**Bos taurus GATAD2A (GATA zinc finger domain containing 2A)**

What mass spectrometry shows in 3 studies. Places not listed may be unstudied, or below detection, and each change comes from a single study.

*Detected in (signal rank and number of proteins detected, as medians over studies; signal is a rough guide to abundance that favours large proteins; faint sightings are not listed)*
- MDBK cells (Bos taurus with Caprine alphaherpesvirus 1) | no. 1700 of 3100 (1 study)
- MDBK cells | no. 1700 of 3100 (1 study)
- myoblasts | no. 2500 of 4800 (1 study)
- testis | no. 2700 of 4400 (1 study)

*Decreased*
- primary bovine myoblast lines derived from skeletal muscle and expanded in culture; conventional differentiation medium vs undifferentiated myoblasts in myoblast medium: 1.4x (n=2)